## A0A480PCQ6 (Long-chain specific acyl-CoA dehydrogenase, mitochondrial), Sus scrofa

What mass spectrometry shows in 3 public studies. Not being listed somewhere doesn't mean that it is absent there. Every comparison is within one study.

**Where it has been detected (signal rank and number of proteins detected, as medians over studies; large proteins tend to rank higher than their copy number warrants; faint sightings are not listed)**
- sperm; no. 440 of 1300 (1 study)
- pituitary gland; no. 1200 of 6400 (1 study)
- oocytes; no. 890 of 1700 (1 study)